dacC – D-alanyl-D-alanine carboxypeptidase DacC in Escherichia coli

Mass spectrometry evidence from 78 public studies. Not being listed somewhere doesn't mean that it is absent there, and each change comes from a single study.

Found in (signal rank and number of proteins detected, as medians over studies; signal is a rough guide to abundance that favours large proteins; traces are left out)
biofilm	#320 of 2100 (2 studies, 290 to 350)
adhered cells	#320 of 1000 (1 study)
cultured cells (Escherichia coli with Piromyces finnis)	#440 of 1600 (1 study)
cultured cells (Escherichia coli with Escherichia phage hildybeyeler)	#560 of 2400 (1 study)
cultured cells	#490 of 1600 (65 studies, middle half 330 to 640)
cultured cells (Escherichia coli with Escherichia virus T7)	#660 of 2700 (1 study)
cultured cells (Escherichia coli with Eggerthella lenta)	#530 of 1300 (1 study)
SNU-C5 cells (Homo sapiens with Escherichia coli)	#6200 of 9100 (1 study)

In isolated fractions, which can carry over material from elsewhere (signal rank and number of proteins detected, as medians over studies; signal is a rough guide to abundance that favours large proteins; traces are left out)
cultured cells, Tris/Triton X-100-soluble fraction	#18 of 820 (1 study)
cultured cells, membrane vesicles, gradient fraction 5	#57 of 2000 (1 study)
cultured cells, membrane vesicles, gradient fraction 4	#57 of 2000 (1 study)
cultured cells, membranes	#55 of 1600 (2 studies, 39 to 71)
cultured cells, membrane vesicles, gradient fraction 6	#72 of 2000 (1 study)
cultured cells, membrane vesicles, gradient fraction 3	#68 of 1600 (1 study)
cultured cells, membrane vesicles, gradient fraction 7	#79 of 2000 (1 study)
cultured cells, outer membrane	#50 of 400 (1 study)
cultured cells, insoluble fraction	#120 of 2000 (2 studies, 64 to 170)
cultured cells, membrane vesicles, gradient fraction 8	#140 of 2000 (1 study)
cultured cells, protein aggregates	#450 of 2400 (1 study)
cultured cells, soluble fraction	#600 of 2100 (1 study)

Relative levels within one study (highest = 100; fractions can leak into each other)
fractions of cultured cells: membrane vesicles, gradient fraction 4 100, membrane vesicles, gradient fraction 5 83, membrane vesicles, gradient fraction 3 83, membranes 68, down to membrane vesicles 41
fractions of cultured cells: Tris/Triton X-100-soluble fraction 100, Tris/SDS-soluble fraction 4, Tris-soluble fraction 1

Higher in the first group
periplasmic hGH production (DsbA signal peptide) vs empty vector, in Escherichia coli W3110 Δrha cells carrying a rhamnose-inducible expression vector, grown in LB: 2× (n=3)
sdsR deletion vs wild type, in Escherichia coli K-12 MG1655 cells grown in Gutnick minimal medium and nitrogen-starved for 24 h: 1.3× (n=3)
K4M* strain vs K4e parental strain, during mevalonate production, in engineered formatotrophic Escherichia coli K4 strains carrying the mevalonate pathway plasmid: 1.6× (n=4)
evolved K4Me1 vs K4e parental strain, during mevalonate production, in engineered formatotrophic Escherichia coli K4 strains carrying the mevalonate pathway plasmid: 1.5× (n=4)
argR deletion vs wild type, both in glucose plus casamino acids, in Escherichia coli BW25113 cells grown in M9 minimal medium: 1.5× (n=3)
stationary phase (22 h) vs exponential phase (3 h), in Escherichia coli BLR(DE3) cells grown in Luria Bertani broth: 4.1× (n=5)
tsp deletion vs wild type, in Escherichia coli K-12 MG1655 cells in late stationary phase LB culture: 1.8× (n=3)
EPEC-0 infection (2 h) vs uninfected, in human SNU-C5 colorectal cancer cells: 6.1× (n=2)
EPEC-1 infection (2 h) vs uninfected, in human SNU-C5 colorectal cancer cells: 33× (n=2)
EPEC-2 infection (2 h) vs uninfected, in human SNU-C5 colorectal cancer cells: 22× (n=2)
EPEC-1 TirAA infection (2 h) vs uninfected, in human SNU-C5 colorectal cancer cells: 37× (n=2)

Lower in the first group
90 min outgrowth vs stationary phase (0 min), in Escherichia coli K-12 cells growing in LB: 3.2× (n=2)
relA spoT double mutant vs wild type, in Escherichia coli MG1655 cultures grown to mid-log phase: 1.6× (n=3)
hfq deletion vs wild type, in Escherichia coli K-12 MG1655 cells grown in Gutnick minimal medium and nitrogen-starved for 24 h: 1.5× (n=3)
nitroxoline-resistant mutant M1 vs wild type, in Escherichia coli ATCC 25922 grown to early stationary phase in Mueller-Hinton broth: 1.5× (n=4)
nitroxoline-resistant mutant M7 vs wild type, in Escherichia coli ATCC 25922 grown to early stationary phase in Mueller-Hinton broth: 1.6× (n=4)
nitroxoline-resistant mutant M10 vs wild type, in Escherichia coli ATCC 25922 grown to early stationary phase in Mueller-Hinton broth: 1.9× (n=4)
lon E240K suppressor vs rnpA49 parent, both at 30 C, in Escherichia coli K-12 MG1655 cultures: 1.5× (n=2)
lon E240K suppressor vs rnpA49 parent, both at 40 C, in Escherichia coli K-12 MG1655 cultures: 1.4× (n=2)
2,2'-dipyridyl (iron chelation) vs no chelator, in tusA deletion, in Escherichia coli BW25113 cells grown anaerobically in LB with nitrate: 1.8× (n=3)
glucose plus casamino acids vs glucose only, wild type, in Escherichia coli BW25113 cells grown in M9 minimal medium: 1.6× (n=3)
glucose plus casamino acids vs glucose only, strain LY177, in Escherichia coli cells grown in M9 minimal medium: 1.5× (n=3)

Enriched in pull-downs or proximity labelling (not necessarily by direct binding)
PpiD-SPA pull-down vs control pull-down, in anti-FLAG pull-downs of peptidisc-reconstituted membrane proteome from Escherichia coli K-12 cells: 3.3× (n=6)
DXPS-ABP 1 adduct pull-down vs biotin control, in pull-downs from Escherichia coli MG1655 lysate with immobilized DXPS-ABP 1 adducts: 2× (n=3, technical repeats)

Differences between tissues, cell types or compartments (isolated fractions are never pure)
Tris/Triton X-100-soluble fraction vs Tris-soluble fraction, in Escherichia coli K-12 MG1655 cells grown in LB to early stationary phase: 410× higher (n=3)
Tris/SDS-soluble fraction vs Tris-soluble fraction, in Escherichia coli K-12 MG1655 cells grown in LB to early stationary phase: 12× higher (n=3)